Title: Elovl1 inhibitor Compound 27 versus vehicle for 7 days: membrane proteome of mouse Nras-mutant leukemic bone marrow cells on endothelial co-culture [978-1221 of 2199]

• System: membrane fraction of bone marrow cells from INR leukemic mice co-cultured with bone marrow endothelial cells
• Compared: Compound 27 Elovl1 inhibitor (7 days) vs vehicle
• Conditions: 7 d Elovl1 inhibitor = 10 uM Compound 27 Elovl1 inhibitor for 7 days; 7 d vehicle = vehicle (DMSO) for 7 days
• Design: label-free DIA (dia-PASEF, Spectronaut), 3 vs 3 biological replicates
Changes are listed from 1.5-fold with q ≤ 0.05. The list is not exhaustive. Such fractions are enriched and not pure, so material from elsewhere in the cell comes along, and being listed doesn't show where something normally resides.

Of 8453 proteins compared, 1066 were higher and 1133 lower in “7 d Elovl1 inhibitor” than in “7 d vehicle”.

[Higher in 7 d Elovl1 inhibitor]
• Mrpl24; 2×
• Washc5; 2×
• Tnfrsf1b; 2×
• Pet100; 2×
• Samd9l; 2×
• Parp12; 2×
• Anxa4; 2×
• Ccdc127; 2×
• Rubcnl; 2×
• P3h4; 2×
• Cd5; 2×
• Hide1; 2×
• Abhd12; 2×
• Prelid1; 2×
• Cmtm3; 2×
• Psen2; 2×
• Arhgef5; 2×
• Mtch1; 2×
• Itgax; 2×
• Bace2; 1.9×
• Ndufc2; 1.9×
• Chuk; 1.9×
• Dmxl1; 1.9×
• Tmem126b; 1.9×
• P2ry6; 1.9×
• Grn; 1.9×
• Reps2; 1.9×
• Prrg2; 1.9×
• Pilrb2; 1.9×
• Hspg2; 1.9×
• Tmem176b; 1.9×
• Stat1; 1.9×
• Prps2; 1.9×
• P10404 – MLV-related proviral Env polyprotein; 1.9×
• Gramd1b; 1.9×
• Slc7a7; 1.9×
• Lyz2; 1.9×
• Isyna1; 1.9×
• Rxylt1; 1.9×
• Usp18; 1.9×
• Slc25a22; 1.9×
• Wfs1; 1.9×
• Kif2a; 1.9×
• Gapdh; 1.9×
• Dchs1; 1.9×
• Tmem132a; 1.9×
• Irgm2; 1.9×
• Ptgs1; 1.9×
• Rnft1; 1.9×
• Dnm3; 1.9×
• Rab12; 1.9×
• Slc25a45; 1.9×
• Pcdhb14; 1.9×
• Esam; 1.9×
• Marcksl1; 1.9×
• Actg1; 1.9×
• Faah; 1.9×
• Cfl2; 1.9×
• Gba1; 1.9×
• Prnp; 1.9×
• Eif2s2; 1.9×
• Reep3; 1.9×
• Acta1; 1.9×
• Rnf114; 1.9×
• Plgrkt; 1.9×
• Tbc1d7; 1.9×
• Yipf6; 1.9×
• Stx2; 1.9×
• Mtmr10; 1.9×
• Ggcx; 1.9×
• Rab33b; 1.9×
• Uqcrc2; 1.9×
• Slc38a7; 1.9×
• Kif20b; 1.9×
• Sts; 1.9×
• Soat1; 1.9×
• Lgals3bp; 1.9×
• Npr1; 1.9×
• Rraga; 1.9×
• Snx20; 1.9×
• B4galt7; 1.9×
• Wdr7; 1.9×
• Lrrc58; 1.9×
• Slc25a4; 1.9×
• Emc6; 1.9×
• Nmes1; 1.9×
• Eps8; 1.9×
• Camk2d; 1.9×
• Spg11; 1.9×
• Pisd; 1.9×
• P2rx7; 1.9×
• Spart; 1.9×
• H2-Aa; 1.9×
• Pea15; 1.9×
• Zdhhc18; 1.9×
• Dennd4c; 1.9×
• Tmem9b; 1.9×
• Rpl34; 1.9×
• Procr; 1.9×
• Ap5z1; 1.9×
• Nova2; 1.9×
• Dip2a; 1.9×
• Npc1; 1.9×
• Sfxn5; 1.9×
• Cdc42bpb; 1.9×
• Ptgs2; 1.9×
• Vps8; 1.8×
• Pik3cb; 1.8×
• Plscr3; 1.8×
• Atp5mc2; 1.8×
• Nuf2; 1.8×
• Apbb2; 1.8×
• Mgat4b; 1.8×
• Kctd21; 1.8×
• Mitf; 1.8×
• Cd300c2; 1.8×
• Trpv2; 1.8×
• Tek; 1.8×
• Ogfr; 1.8×
• Parp9; 1.8×
• Plekho1; 1.8×
• Itga3; 1.8×

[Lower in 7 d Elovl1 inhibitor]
• Spn; 2.1×
• Txn2; 2.1×
• Nsun5; 2.1×
• St14; 2.1×
• Farsa; 2.1×
• Hgh1; 2.1×
• Alyref; 2.1×
• Fancg; 2.1×
• Ndrg1; 2.1×
• Rnf25; 2.1×
• Chd4; 2.1×
• Suds3; 2.1×
• Snu13; 2.1×
• Nup107; 2×
• Iqgap2; 2×
• Smc3; 2×
• Ptch1; 2×
• Sdhaf4; 2×
• Zbtb8os; 2×
• Paox; 2×
• Hdac7; 2×
• Mycbp; 2×
• Selenok; 2×
• Atp5f1d; 2×
• Rreb1; 2×
• Dstn; 2×
• Mapk6; 2×
• Tgfbr3; 2×
• Pfdn6; 2×
• Q3U7U4 – Transmembrane protein C1orf162 homolog; 2×
• Cyp39a1; 2×
• B9d2; 2×
• Trim27; 2×
• Stoml2; 2×
• Ltb4r; 2×
• Med25; 2×
• Med17; 2×
• Sh3bgrl3; 2×
• Ptges3; 2×
• Stmn1; 2×
• Hnrnpc; 2×
• Phip; 2×
• Gns; 2×
• Lonp1; 2×
• Rif1; 2×
• Fam114a1; 2×
• Sin3a; 2×
• Kyat3; 2×
• Tuba8; 2×
• Smarcd1; 2×
• Coq7; 2×
• Ckap4; 2×
• Hnrnpul2; 2×
• Ncoa5; 2×
• Ssr1; 2×
• Hnrnpd; 2×
• Cep76; 2×
• Plekha3; 2×
• Akr1e2; 2×
• Sephs1; 2×
• Pcf11; 2×
• Fbrs; 2×
• Dipk1b; 2×
• Tmpo; 2×
• Rprd1a; 2×
• Acap1; 2×
• Med20; 2×
• P2rx1; 2×
• Fam222b; 2×
• Odf2; 2×
• Sfswap; 2×
• Syne3; 2×
• Rin3; 2×
• Fcho1; 2×
• Naxe; 2×
• Ddx17; 2×
• Cpap; 2×
• Psmg1; 2×
• Limk2; 2×
• Ice1; 2×
• Wrn; 1.9×
• Prodh; 1.9×
• Gpbp1l1; 1.9×
• Cyp51a1; 1.9×
• Pcbp1; 1.9×
• Ipmk; 1.9×
• Slmap; 1.9×
• Tardbp; 1.9×
• Pola2; 1.9×
• Slx9; 1.9×
• Wdr74; 1.9×
• Ube2a; 1.9×
• Nup133; 1.9×
• Canx; 1.9×
• Hdac2; 1.9×
• Rad50; 1.9×
• Bbc3; 1.9×
• Haus5; 1.9×
• Kdm4c; 1.9×
• Mbd2; 1.9×
• C1qbp; 1.9×
• Pdzd11; 1.9×
• Bap1; 1.9×
• Cdk1; 1.9×
• Ripor2; 1.9×
• Anxa3; 1.9×
• Wipi1; 1.9×
• Pi16; 1.9×
• Nup85; 1.9×
• Gna15; 1.9×
• App; 1.9×
• Dbi; 1.9×
• Ptprcap; 1.9×
• Clec2i; 1.9×
• Rpa3; 1.9×
• Ppig; 1.9×
• Ehmt2; 1.9×
• Cyc1; 1.9×
• Daxx; 1.9×
• Myl6b; 1.9×
• Ngdn; 1.9×
• Fkbp3; 1.9×